**Clostridioides difficile CD630_32210 (Peptidase, M20D family)**

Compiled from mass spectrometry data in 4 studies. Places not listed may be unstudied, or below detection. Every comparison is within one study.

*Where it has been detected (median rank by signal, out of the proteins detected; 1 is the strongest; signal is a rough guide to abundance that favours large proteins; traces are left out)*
- cultured cells (Clostridioides difficile with Agathobacter rectalis)	no. 560 of 1700 (1 study)
- cultured cells	no. 670 of 1600 (3 studies, 400 to 920)

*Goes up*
- Clostridioides difficile 630 grown anaerobically in mGAM medium | co-culture with Agathobacter rectalis vs mono-culture | 1.9x (n=4)
- spores of Clostridioides difficile 630 vs vegetative cells of Clostridioides difficile 630 grown in culture | spores vs vegetative cells | 1.9x (n=3)